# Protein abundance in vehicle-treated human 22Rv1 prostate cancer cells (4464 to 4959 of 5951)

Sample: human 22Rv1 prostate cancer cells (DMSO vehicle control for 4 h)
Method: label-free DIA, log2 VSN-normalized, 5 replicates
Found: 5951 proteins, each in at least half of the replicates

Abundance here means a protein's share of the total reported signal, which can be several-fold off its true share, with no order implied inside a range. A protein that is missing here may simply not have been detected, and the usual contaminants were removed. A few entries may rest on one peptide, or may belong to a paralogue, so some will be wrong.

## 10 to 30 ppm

| gene | protein name |
| --- | --- |
| ABCC1 | Multidrug resistance-associated protein 1 |
| ABCC12 | ATP-binding cassette sub-family C member 12 |
| ABLIM1 | Actin-binding LIM protein 1 |
| ACAD10 | Acyl-CoA dehydrogenase family member 10 |
| ACSL4 | Long-chain-fatty-acid--CoA ligase 4 |
| ADCK1 | AarF domain-containing protein kinase 1 |
| ADD3 | Gamma-adducin |
| ADPGK | ADP-dependent glucokinase |
| AFF3 | AF4/FMR2 family member 3 |
| AFG1L | AFG1-like ATPase |
| AGFG2 | Arf-GAP domain and FG repeat-containing protein 2 |
| AGPAT2 | 1-acyl-sn-glycerol-3-phosphate acyltransferase beta |
| AIF1L | Allograft inflammatory factor 1-like |
| ALG3 | Dol-P-Man:Man(5)GlcNAc(2)-PP-Dol alpha-1,3-mannosyltransferase |
| ALG8 | Dolichyl pyrophosphate Glc1Man9GlcNAc2 alpha-1,3-glucosyltransferase |
| ALKBH4 | Alpha-ketoglutarate-dependent dioxygenase alkB homolog 4 |
| ALKBH6 | Probable RNA/DNA demethylase ALKBH6 |
| AMD1 | S-adenosylmethionine decarboxylase proenzyme |
| ANKS1A | Ankyrin repeat and SAM domain-containing protein 1A |
| APOE | Apolipoprotein E |
| APP | Amyloid-beta precursor protein |
| ARB2A | Cotranscriptional regulator ARB2A |
| ARHGEF10 | Rho guanine nucleotide exchange factor 10 |
| ARHGEF11 | Rho guanine nucleotide exchange factor 11 |
| ARHGEF12 | Rho guanine nucleotide exchange factor 12 |
| ARHGEF6 | Rho guanine nucleotide exchange factor 6 |
| ARID1A | AT-rich interactive domain-containing protein 1A |
| ARID5B | AT-rich interactive domain-containing protein 5B |
| ARL8A | ADP-ribosylation factor-like protein 8A |
| ARMC6 | Armadillo repeat-containing protein 6 |
| ARMC8 | Armadillo repeat-containing protein 8 |
| ARMCX3 | Armadillo repeat-containing X-linked protein 3 |
| ARMT1 | Damage-control phosphatase ARMT1 |
| ASPHD1 | Aspartate beta-hydroxylase domain-containing protein 1 |
| ATP2C1 | Calcium-transporting ATPase type 2C member 1 |
| ATP5PF | ATP synthase peripheral stalk subunit F6, mitochondrial |
| ATP9A | Probable phospholipid-transporting ATPase IIA |
| ATRX | Transcriptional regulator ATRX |
| ATXN3 | Ataxin-3 |
| AVEN | Cell death regulator Aven |
| B3GALT6 | Beta-1,3-galactosyltransferase 6 |
| B4GALT1 | Beta-1,4-galactosyltransferase 1 |
| B4GALT7 | Beta-1,4-galactosyltransferase 7 |
| BABAM2 | BRISC and BRCA1-A complex member 2 |
| BAG4 | BAG family molecular chaperone regulator 4 |
| BBX | HMG box transcription factor BBX |
| BCAR1 | Breast cancer anti-estrogen resistance protein 1 |
| BCKDHB | 2-oxoisovalerate dehydrogenase subunit beta, mitochondrial |
| BCKDK | Branched-chain alpha-ketoacid dehydrogenase kinase |
| BEND3 | BEN domain-containing protein 3 |
| BET1 | BET1 homolog |
| BLOC1S1 | Biogenesis of lysosome-related organelles complex 1 subunit 1 |
| BNIP2 | BCL2/adenovirus E1B 19 kDa protein-interacting protein 2 |
| BOD1L2/BOD1 | Biorientation of chromosomes in cell division protein 1-like 2 |
| BOLA3 | BolA-like protein 3 |
| BRD1 | Bromodomain-containing protein 1 |
| BRPF1 | Peregrin |
| C5orf22 | UPF0489 protein C5orf22 |
| C5orf24 | UPF0461 protein C5orf24 |
| CACNA2D2 | Voltage-dependent calcium channel subunit alpha-2/delta-2 |
| CAPN7 | Calpain-7 |
| CARNMT1 | Carnosine N-methyltransferase |
| CASTOR2 | Cytosolic arginine sensor for mTORC1 subunit 2 |
| CBR4 | 3-oxoacyl-[acyl-carrier-protein] reductase |
| CCDC43 | Coiled-coil domain-containing protein 43 |
| CCDC90B | Coiled-coil domain-containing protein 90B, mitochondrial |
| CCDC97 | Coiled-coil domain-containing protein 97 |
| CDAN1 | Codanin-1 |
| CDK6 | Cyclin-dependent kinase 6 |
| CENPH | Centromere protein H |
| CFAP74 | Cilia- and flagella-associated protein 74 |
| CFDP1 | Craniofacial development protein 1 |
| CHD3 | Chromodomain-helicase-DNA-binding protein 3 |
| CHM | Rab proteins geranylgeranyltransferase component A 1 |
| CHMP2B | Charged multivesicular body protein 2b |
| CLK3 | Dual specificity protein kinase CLK3 |
| CLYBL | Citramalyl-CoA lyase, mitochondrial |
| CNOT6L/CNOT6 | CCR4-NOT transcription complex subunit 6-like |
| COQ8B | Atypical kinase COQ8B, mitochondrial |
| COX14 | Cytochrome c oxidase assembly protein COX14 |
| COX18 | Cytochrome c oxidase assembly protein COX18, mitochondrial |
| COX6A1 | Cytochrome c oxidase subunit 6A1, mitochondrial |
| CRABP1 | Cellular retinoic acid-binding protein 1 |
| CRABP2 | Cellular retinoic acid-binding protein 2 |
| CRADD | Death domain-containing protein CRADD |
| CRELD1 | Protein disulfide isomerase CRELD1 |
| CSRP2 | Cysteine and glycine-rich protein 2 |
| CUX2 | Homeobox protein cut-like 2 |
| CWC15 | Spliceosome-associated protein CWC15 homolog |
| CYB561D2 | Transmembrane reductase CYB561D2 |
| CYP20A1 | Cytochrome P450 20A1 |
| DEF6 | Differentially expressed in FDCP 6 homolog |
| DEGS1 | Sphingolipid delta(4)-desaturase DES1 |
| DGCR8 | Microprocessor complex subunit DGCR8 |
| DHRS1 | Dehydrogenase/reductase SDR family member 1 |
| DHRS11 | Dehydrogenase/reductase SDR family member 11 |
| DHX40 | Probable ATP-dependent RNA helicase DHX40 |
| DICER1 | Endoribonuclease Dicer |
| DMXL2 | DmX-like protein 2 |
| DNHD1 | Dynein heavy chain domain-containing protein 1 |
| DOCK1 | Dedicator of cytokinesis protein 1 |
| DOLK | Dolichol kinase |
| DPAGT1 | UDP-N-acetylglucosamine--dolichyl-phosphate N-acetylglucosaminephosphotransferase |
| DPF2 | Zinc finger protein ubi-d4 |
| DPH2 | 2-(3-amino-3-carboxypropyl)histidine synthase subunit 2 |
| DROSHA | Ribonuclease 3 |
| DSCC1 | Sister chromatid cohesion protein DCC1 |
| DTX3L | E3 ubiquitin-protein ligase DTX3L |
| DUS2 | tRNA-dihydrouridine(20) synthase [NAD(P)+]-like |
| DVL1/DVL1P1 | Segment polarity protein dishevelled homolog DVL-1 |
| ECE1 | Endothelin-converting enzyme 1 |
| EDRF1 | Erythroid differentiation-related factor 1 |
| EEF2K | Eukaryotic elongation factor 2 kinase |
| EHBP1L1 | EH domain-binding protein 1-like protein 1 |
| EIF2AK4 | eIF-2-alpha kinase GCN2 |
| EIF4ENIF1 | Eukaryotic translation initiation factor 4E transporter |
| ELP4 | Elongator complex protein 4 |
| EMSY | BRCA2-interacting transcriptional repressor EMSY |
| ENPP4 | Bis(5'-adenosyl)-triphosphatase ENPP4 |
| EPHA3 | Ephrin type-A receptor 3 |
| ERH | Enhancer of rudimentary homolog |
| ESS2 | Splicing factor ESS-2 homolog |
| EXTL2 | Exostosin-like 2 |
| EZH2 | Histone-lysine N-methyltransferase EZH2 |
| FAM111B | Serine protease FAM111B |
| FAM118B | Protein FAM118B |
| FAM120B | Constitutive coactivator of peroxisome proliferator-activated receptor gamma |
| FAM32A | Protein FAM32A |
| FAM76A | Protein FAM76A |
| FAM76B | Protein FAM76B |
| FARP1 | FERM, ARHGEF and pleckstrin domain-containing protein 1 |
| FBRSL1 | Fibrosin-1-like protein |
| FBXL18 | F-box/LRR-repeat protein 18 |
| FBXL20 | F-box/LRR-repeat protein 20 |
| FBXO30 | F-box only protein 30 |
| FBXW9 | F-box/WD repeat-containing protein 9 |
| FCSK | L-fucose kinase |
| FHIP2A | FHF complex subunit HOOK interacting protein 2A |
| FLCN | Folliculin |
| FLVCR1 | Choline/ethanolamine transporter FLVCR1 |
| FNDC3A | Fibronectin type-III domain-containing protein 3A |
| GABARAP | Gamma-aminobutyric acid receptor-associated protein |
| GCAT | 2-amino-3-ketobutyrate coenzyme A ligase, mitochondrial |
| GDAP1 | Ganglioside-induced differentiation-associated protein 1 |
| GDF15 | Growth/differentiation factor 15 |
| GEMIN8 | Gem-associated protein 8 |
| GLIPR2 | Golgi-associated plant pathogenesis-related protein 1 |
| GLYATL1 | Glycine N-acyltransferase-like protein 1 |
| GMNN | Geminin |
| GNB1L | Guanine nucleotide-binding protein subunit beta-like protein 1 |
| GNG12 | Guanine nucleotide-binding protein G(I)/G(S)/G(O) subunit gamma-12 |
| GNL3L | Guanine nucleotide-binding protein-like 3-like protein |
| GOLM1 | Golgi membrane protein 1 |
| GOLPH3L | Golgi phosphoprotein 3-like |
| GPATCH2 | G patch domain-containing protein 2 |
| GPD1L | Glycerol-3-phosphate dehydrogenase 1-like protein |
| GPR108 | Protein GPR108 |
| GPR180 | Integral membrane protein GPR180 |
| GRHL2 | Grainyhead-like protein 2 homolog |
| GRK6 | G protein-coupled receptor kinase 6 |
| GRPEL2 | GrpE protein homolog 2, mitochondrial |
| GSTCD | Glutathione S-transferase C-terminal domain-containing protein |
| GSTT1 | Glutathione S-transferase theta-1 |
| GTF2H2/GTF2H2C | General transcription factor IIH subunit 2 |
| H1-0 | Histone H1.0 |
| HAUS6 | HAUS augmin-like complex subunit 6 |
| HEATR6 | HEAT repeat-containing protein 6 |
| HMBOX1 | Homeobox-containing protein 1 |
| HOXB13 | Homeobox protein Hox-B13 |
| HTT | Huntingtin |
| IBA57 | Iron-sulfur cluster assembly factor IBA57, mitochondrial |
| IFIT3 | Interferon-induced protein with tetratricopeptide repeats 3 |
| IGF2BP1 | Insulin-like growth factor 2 mRNA-binding protein 1 |
| IMPA2 | Inositol monophosphatase 2 |
| IMPACT | Protein IMPACT |
| ING2 | Inhibitor of growth protein 2 |
| INO80 | Chromatin-remodeling ATPase INO80 |
| INTS12 | Integrator complex subunit 12 |
| INTS2 | Integrator complex subunit 2 |
| IRAK1 | Interleukin-1 receptor-associated kinase 1 |
| IRF6 | Interferon regulatory factor 6 |
| ITPK1 | Inositol-tetrakisphosphate 1-kinase |
| ITPR2 | Inositol 1,4,5-trisphosphate-gated calcium channel ITPR2 |
| IVNS1ABP | Influenza virus NS1A-binding protein |
| JUND | Transcription factor JunD |
| KBTBD2 | Kelch repeat and BTB domain-containing protein 2 |
| KCTD12 | BTB/POZ domain-containing protein KCTD12 |
| KDM1B | Lysine-specific histone demethylase 2 |
| KDM4B | Lysine-specific demethylase 4B |
| KIAA0930 | Uncharacterized protein KIAA0930 |
| KIF13B | Kinesin-like protein KIF13B |
| KIF18B | Kinesin-like protein KIF18B |
| KIF20A | Kinesin-like protein KIF20A |
| KIF2C | Kinesin-like protein KIF2C |
| KIN | DNA/RNA-binding protein KIN17 |
| KLF16 | Krueppel-like factor 16 |
| KNOP1 | Lysine-rich nucleolar protein 1 |
| KYAT1 | Kynurenine--oxoglutarate transaminase 1 |
| LAMTOR4 | Ragulator complex protein LAMTOR4 |
| LANCL2 | LanC-like protein 2 |
| LIMS1 | LIM and senescent cell antigen-like-containing domain protein 1 |
| LMAN2L | VIP36-like protein |
| LMBRD1 | Lysosomal cobalamin transport escort protein LMBD1 |
| LMF2 | Lipase maturation factor 2 |
| LMO7 | LIM domain only protein 7 |
| LRRC41 | Leucine-rich repeat-containing protein 41 |
| LRRC57 | Leucine-rich repeat-containing protein 57 |
| LYRM4 | LYR motif-containing protein 4 |
| MAEA | E3 ubiquitin-protein transferase MAEA |
| MAGT1 | Dolichyl-diphosphooligosaccharide--protein glycosyltransferase subunit MAGT1 |
| MALSU1 | Mitochondrial assembly of ribosomal large subunit protein 1 |
| MAP2K4 | Dual specificity mitogen-activated protein kinase kinase 4 |
| MAP3K7 | Mitogen-activated protein kinase kinase kinase 7 |
| MAP4K3 | Mitogen-activated protein kinase kinase kinase kinase 3 |
| MAPKAPK2 | MAP kinase-activated protein kinase 2 |
| MARVELD2 | MARVEL domain-containing protein 2 |
| MATK | Megakaryocyte-associated tyrosine-protein kinase |
| MBOAT2 | Membrane-bound glycerophospholipid O-acyltransferase 2 |
| MCM10 | Protein MCM10 homolog |
| MDK | Midkine |
| MEAK7 | MTOR-associated protein MEAK7 |
| MED8 | Mediator of RNA polymerase II transcription subunit 8 |
| MEF2D | Myocyte-specific enhancer factor 2D |
| MEN1 | Menin |
| MFSD6 | Major facilitator superfamily domain-containing protein 6 |
| Mgu | Uroporphyrinogen-III synthase |
| MICAL1 | [F-actin]-monooxygenase MICAL1 |
| MICALL1 | MICAL-like protein 1 |
| MICU2 | Calcium uptake protein 2, mitochondrial |
| MINDY4 | Probable ubiquitin carboxyl-terminal hydrolase MINDY-4 |
| MIOS | GATOR2 complex protein MIOS |
| MKRN2 | E3 ubiquitin-protein ligase makorin-2 |
| MLST8 | Target of rapamycin complex subunit LST8 |
| MNAT1 | CDK-activating kinase assembly factor MAT1 |
| MOB1A | MOB kinase activator 1A |
| MORC3 | MORC family CW-type zinc finger protein 3 |
| MOSPD2 | Motile sperm domain-containing protein 2 |
| MPC1 | Mitochondrial pyruvate carrier 1 |
| MPDZ | Multiple PDZ domain protein |
| MPHOSPH6 | M-phase phosphoprotein 6 |
| MRFAP1L2 | MORF4 family associated protein 1 like 2 |
| MRPL32 | Large ribosomal subunit protein bL32m |
| MRPL52 | Large ribosomal subunit protein mL52 |
| MTARC1 | Mitochondrial amidoxime-reducing component 1 |
| MTG1 | Mitochondrial ribosome-associated GTPase 1 |
| MTIF2 | Translation initiation factor IF-2, mitochondrial |
| MYO1B | Unconventional myosin-Ib |
| MYO5B | Unconventional myosin-Vb |
| MYORG | Myogenesis-regulating glycosidase |
| MZT2B | Mitotic-spindle organizing protein 2B |
| NAA40 | N-alpha-acetyltransferase 40 |
| NADSYN1 | Glutamine-dependent NAD(+) synthetase |
| NAF1 | H/ACA ribonucleoprotein complex non-core subunit NAF1 |
| NAPB | Beta-soluble NSF attachment protein |
| NCAM2 | Neural cell adhesion molecule 2 |
| NCAPH2 | Condensin-2 complex subunit H2 |
| NDE1 | Nuclear distribution protein nudE homolog 1 |
| NDRG1 | Protein NDRG1 |
| NDRG2 | Protein NDRG2 |
| NDUFA7 | NADH dehydrogenase [ubiquinone] 1 alpha subcomplex subunit 7 |
| NDUFAF5 | Arginine-hydroxylase NDUFAF5, mitochondrial |
| NDUFS6 | NADH dehydrogenase [ubiquinone] iron-sulfur protein 6, mitochondrial |
| NEGR1 | Neuronal growth regulator 1 |
| NES | Nestin |
| NFX1 | Transcriptional repressor NF-X1 |
| NGRN | Neugrin |
| NMRAL1 | NmrA-like family domain-containing protein 1 |
| NMU | Neuromedin-U |
| NOL8 | Nucleolar protein 8 |
| NOP10 | H/ACA ribonucleoprotein complex subunit 3 |
| NOS3 | Nitric oxide synthase 3 |
| NPC1 | NPC intracellular cholesterol transporter 1 |
| NR2C1 | Nuclear receptor subfamily 2 group C member 1 |
| NSL1 | Kinetochore-associated protein NSL1 homolog |
| NUB1 | NEDD8 ultimate buster 1 |
| NUBP1 | Cytosolic Fe-S cluster assembly factor NUBP1 |
| NUMBL | Numb-like protein |
| OARD1 | ADP-ribose glycohydrolase OARD1 |
| ODR4 | Protein odr-4 homolog |
| OIP5 | Protein Mis18-beta |
| ORMDL2 | ORM1-like protein 2 |
| OTUD5 | OTU domain-containing protein 5 |
| OTUD6B | Deubiquitinase OTUD6B |
| OTULIN | Ubiquitin thioesterase otulin |
| OTULINL | Inactive ubiquitin thioesterase OTULINL |
| OXA1L | Mitochondrial inner membrane protein OXA1L |
| PABIR2 | PABIR family member 2 |
| PARD3 | Partitioning defective 3 homolog |
| PARVA | Alpha-parvin |
| PARVB | Beta-parvin |
| PASK | PAS domain-containing serine/threonine-protein kinase |
| PCCB | Propionyl-CoA carboxylase beta chain, mitochondrial |
| PCF11 | Pre-mRNA cleavage complex 2 protein Pcf11 |
| PDE4DIP | Myomegalin |
| PDSS1 | All trans-polyprenyl-diphosphate synthase PDSS1 |
| PDZD8 | PDZ domain-containing protein 8 |
| PEX14 | Peroxisomal membrane protein PEX14 |
| PEX3 | Peroxisomal biogenesis factor 3 |
| PHACTR4 | Phosphatase and actin regulator 4 |
| PHKA1 | Phosphorylase b kinase regulatory subunit alpha, skeletal muscle isoform |
| PHPT1 | 14 kDa phosphohistidine phosphatase |
| PHYHIPL | Phytanoyl-CoA hydroxylase-interacting protein-like |
| PI4K2A | Phosphatidylinositol 4-kinase type 2-alpha |
| PI4K2B | Phosphatidylinositol 4-kinase type 2-beta |
| PIAS3 | E3 SUMO-protein ligase PIAS3 |
| PIK3C2A | Phosphatidylinositol 4-phosphate 3-kinase C2 domain-containing subunit alpha |
| PIK3C3 | Phosphatidylinositol 3-kinase catalytic subunit type 3 |
| PIK3R4 | Phosphoinositide 3-kinase regulatory subunit 4 |
| PLA2G2A | Phospholipase A2, membrane associated |
| PLA2G3 | Group 3 secretory phospholipase A2 |
| PML | Protein PML |
| PNPLA8 | Calcium-independent phospholipase A2-gamma |
| POFUT1 | GDP-fucose protein O-fucosyltransferase 1 |
| POGLUT2 | Protein O-glucosyltransferase 2 |
| POLR2D | DNA-directed RNA polymerase II subunit RPB4 |
| POLR2M | DNA-directed RNA polymerase II subunit GRINL1A |
| POLR3E | DNA-directed RNA polymerase III subunit RPC5 |
| POMGNT1 | Protein O-linked-mannose beta-1,2-N-acetylglucosaminyltransferase 1 |
| POU2F1 | POU domain, class 2, transcription factor 1 |
| PPM1E | Protein phosphatase 1E |
| PPP1R9A | Neurabin-1 |
| PPP2CB | Serine/threonine-protein phosphatase 2A catalytic subunit beta isoform |
| PPP4R1 | Serine/threonine-protein phosphatase 4 regulatory subunit 1 |
| PRKCI | Protein kinase C iota type |
| PRKG1 | cGMP-dependent protein kinase 1 |
| PRORP | Mitochondrial ribonuclease P catalytic subunit |
| PRPF39 | Pre-mRNA-processing factor 39 |
| PSAP | Prosaposin |
| PSMD10 | 26S proteasome non-ATPase regulatory subunit 10 |
| PTPN9 | Tyrosine-protein phosphatase non-receptor type 9 |
| PTRH1 | Peptidyl-tRNA hydrolase |
| PXMP4 | Peroxisomal membrane protein 4 |
| QRSL1 | Glutamyl-tRNA(Gln) amidotransferase subunit A, mitochondrial |
| R3HDM4 | R3H domain-containing protein 4 |
| RAB23 | Ras-related protein Rab-23 |
| RAB2B | Ras-related protein Rab-2B |
| RAB3B | Ras-related protein Rab-3B |
| RAB3IP | Rab-3A-interacting protein |
| RABEP2 | Rab GTPase-binding effector protein 2 |
| RABGGTB | Geranylgeranyl transferase type-2 subunit beta |
| RAD51 | DNA repair protein RAD51 homolog 1 |
| RAD51AP1 | RAD51-associated protein 1 |
| RAD9A | Cell cycle checkpoint control protein RAD9A |
| RAI14 | Ankycorbin |
| RANBP10 | Ran-binding protein 10 |
| RANBP9 | Ran-binding protein 9 |
| RANGRF | Ran guanine nucleotide release factor |
| RAP2C | Ras-related protein Rap-2c |
| RAPH1 | Ras-associated and pleckstrin homology domains-containing protein 1 |
| RARS2 | Probable arginine--tRNA ligase, mitochondrial |
| RASA1 | Ras GTPase-activating protein 1 |
| RHOA | Transforming protein RhoA |
| RHOQ | Rho-related GTP-binding protein RhoQ |
| RHPN2 | Rhophilin-2 |
| RIOK2 | Serine/threonine-protein kinase RIO2 |
| RIPK1 | Receptor-interacting serine/threonine-protein kinase 1 |
| RMC1 | Regulator of MON1-CCZ1 complex |
| RNF181 | E3 ubiquitin-protein ligase RNF181 |
| RPL37A | Large ribosomal subunit protein eL43 |
| RPP25L | Ribonuclease P protein subunit p25-like protein |
| RPP40 | Ribonuclease P protein subunit p40 |
| RPS6KA1 | Ribosomal protein S6 kinase alpha-1 |
| RPTOR | Regulatory-associated protein of mTOR |
| RPUSD2 | Pseudouridylate synthase RPUSD2 |
| RPUSD3 | Mitochondrial mRNA pseudouridine synthase RPUSD3 |
| RRAGA | Ras-related GTP-binding protein A |
| RSRC1 | Serine/Arginine-related protein 53 |
| RTL8A | Retrotransposon Gag-like protein 8A |
| RTN4IP1 | NAD(P)H oxidoreductase RTN4IP1, mitochondrial |
| RUFY2 | RUN and FYVE domain-containing protein 2 |
| RUSC1 | AP-4 complex accessory subunit RUSC1 |
| S100A1 | Protein S100-A1 |
| SBF1 | Myotubularin-related protein 5 |
| SDCBP | Syntenin-1 |
| SDE2 | Splicing regulator SDE2 |
| SDR39U1 | Epimerase family protein SDR39U1 |
| SEC11C | Signal peptidase complex catalytic subunit SEC11C |
| SEC13 | Protein SEC13 homolog |
| SEC22A | Vesicle-trafficking protein SEC22a |
| SEC62 | Translocation protein SEC62 |
| SELENOF | Selenoprotein F |
| SELENOH | Selenoprotein H |
| SELENOT | Thioredoxin reductase-like selenoprotein T |
| SENP1 | Sentrin-specific protease 1 |
| SENP8 | Sentrin-specific protease 8 |
| SEPHS2 | Selenide, water dikinase 2 |
| SETD1A | Histone-lysine N-methyltransferase SETD1A |
| SFT2D3 | Vesicle transport protein SFT2C |
| SHPK | Sedoheptulokinase |
| SIGIRR | Single Ig IL-1-related receptor |
| SIPA1L1 | Signal-induced proliferation-associated 1-like protein 1 |
| SIRT1 | NAD-dependent protein deacetylase sirtuin-1 |
| SIRT2 | NAD-dependent protein deacetylase sirtuin-2 |
| SIRT6 | NAD-dependent protein deacylase sirtuin-6 |
| SKIC3 | Superkiller complex protein 3 |
| SLC17A5 | Sialin |
| SLC25A24 | Mitochondrial adenyl nucleotide antiporter SLC25A24 |
| SLC26A6 | Solute carrier family 26 member 6 |
| SLC30A6 | Zinc transporter 6 |
| SLC30A7 | Zinc transporter 7 |
| SLC35E1 | Solute carrier family 35 member E1 |
| SLC39A11 | Zinc transporter ZIP11 |
| SLC43A3 | Equilibrative nucleobase transporter 1 |
| SLC7A6OS | Probable RNA polymerase II nuclear localization protein SLC7A6OS |
| SMAD4 | Mothers against decapentaplegic homolog 4 |
| SMARCA1 | SWI/SNF-related matrix-associated actin-dependent regulator of chromatin subfamily A member 1 |
| SMARCAL1 | SWI/SNF-related matrix-associated actin-dependent regulator of chromatin subfamily A-like protein 1 |
| SMARCD3 | SWI/SNF-related matrix-associated actin-dependent regulator of chromatin subfamily D member 3 |
| SMG7 | Nonsense-mediated mRNA decay factor SMG7 |
| SMG9 | Nonsense-mediated mRNA decay factor SMG9 |
| SMIM12 | Small integral membrane protein 12 |
| SMPDL3A | Cyclic GMP-AMP phosphodiesterase SMPDL3A |
| SNX24 | Sorting nexin-24 |
| SPIRE2 | Protein spire homolog 2 |
| SPRYD7 | SPRY domain-containing protein 7 |
| SPTBN2 | Spectrin beta chain, non-erythrocytic 2 |
| SQLE | Squalene monooxygenase |
| SRD5A3 | Polyprenal reductase |
| SSBP4 | Single-stranded DNA-binding protein 4 |
| STEAP1 | STEAP1 protein |
| STIM2 | Stromal interaction molecule 2 |
| STK11IP | Serine/threonine-protein kinase 11-interacting protein |
| STMN3 | Stathmin-3 |
| STOM | Stomatin |
| STX10 | Syntaxin-10 |
| SVIP | Small VCP/p97-interacting protein |
| SYF2 | Pre-mRNA-splicing factor SYF2 |
| SYK | Tyrosine-protein kinase SYK |
| TAF2 | Transcription initiation factor TFIID subunit 2 |
| TAF4 | Transcription initiation factor TFIID subunit 4 |
| TAF6 | Transcription initiation factor TFIID subunit 6 |
| TCEA3 | Transcription elongation factor A protein 3 |
| TCF25 | Ribosome quality control complex subunit TCF25 |
| TDRD1 | Tudor domain-containing protein 1 |
| TFPT | TCF3 fusion partner |
| THAP11 | THAP domain-containing protein 11 |
| THEM4 | Acyl-coenzyme A thioesterase THEM4 |
| TIMM9 | Mitochondrial import inner membrane translocase subunit Tim9 |
| TLCD1 | TLC domain-containing protein 1 |
| TMEM259 | Membralin |
| TMEM63A | Mechanosensitive cation channel TMEM63A |
| TMPPE | Transmembrane protein with metallophosphoesterase domain |
| TMPRSS11D/ARAP2 | Transmembrane protease serine 11D |
| TOR1AIP2 | Torsin-1A-interacting protein 2 |
| TOR2A | Torsin-2A |
| TP53BP2 | Apoptosis-stimulating of p53 protein 2 |
| TPBG | Trophoblast glycoprotein |
| TPRKB | EKC/KEOPS complex subunit TPRKB |
| TPRN | Taperin |
| TRADD | Tumor necrosis factor receptor type 1-associated DEATH domain protein |
| TRAF2 | TNF receptor-associated factor 2 |
| TRIM65 | E3 ubiquitin-protein ligase TRIM65 |
| TRIOBP | TRIO and F-actin-binding protein |
| TRIP11 | Thyroid receptor-interacting protein 11 |
| TSPAN8 | Tetraspanin-8 |
| TTC9C | Tetratricopeptide repeat protein 9C |
| TTK | Dual specificity protein kinase TTK |
| TYW1 | S-adenosyl-L-methionine-dependent tRNA 4-demethylwyosine synthase TYW1 |
| UBAC1 | Ubiquitin-associated domain-containing protein 1 |
| UBE2D3 | Ubiquitin-conjugating enzyme E2 D3 |
| UBE2J1 | Ubiquitin-conjugating enzyme E2 J1 |
| UCKL1 | Uridine-cytidine kinase-like 1 |
| UGT8 | 2-hydroxyacylsphingosine 1-beta-galactosyltransferase |
| UMAD1 | UBAP1-MVB12-associated (UMA)-domain containing protein 1 |
| UNC13B | Protein unc-13 homolog B |
| URGCP | Up-regulator of cell proliferation |
| USP16 | Ubiquitin carboxyl-terminal hydrolase 16 |
| USP22 | Ubiquitin carboxyl-terminal hydrolase 22 |
| USP48 | Ubiquitin carboxyl-terminal hydrolase 48 |
| UTP11 | Probable U3 small nucleolar RNA-associated protein 11 |
| VAMP4 | Vesicle-associated membrane protein 4 |
| VEZT | Vezatin |
| VIL1 | Villin-1 |
| VPS13D | Intermembrane lipid transfer protein VPS13D |
| VPS39 | Vam6/Vps39-like protein |
| WASHC2A | WASH complex subunit 2A |
| WBP2 | WW domain-binding protein 2 |
| WDR76 | WD repeat-containing protein 76 |
| WIZ | Protein Wiz |
| XPO6 | Exportin-6 |
| XRCC4 | DNA repair protein XRCC4 |
| YJU2 | Splicing factor YJU2 |
| YOD1 | Ubiquitin thioesterase OTU1 |
| ZBTB40 | Zinc finger and BTB domain-containing protein 40 |
| ZBTB8OS | Protein archease |
| ZC3HAV1L | Zinc finger CCCH-type antiviral protein 1-like |
| ZCCHC3 | Zinc finger CCHC domain-containing protein 3 |
| ZDHHC20 | Palmitoyltransferase ZDHHC20 |
| ZFAND2B | AN1-type zinc finger protein 2B |
| ZKSCAN1 | Zinc finger protein with KRAB and SCAN domains 1 |
| ZMIZ2 | Zinc finger MIZ domain-containing protein 2 |
| ZMYND8 | MYND-type zinc finger-containing chromatin reader ZMYND8 |
| ZNF148 | Zinc finger protein 148 |
| ZNF316 | Zinc finger protein 316 |
| ZNF668 | Zinc finger protein 668 |
| ZNHIT6 | Box C/D snoRNA protein 1 |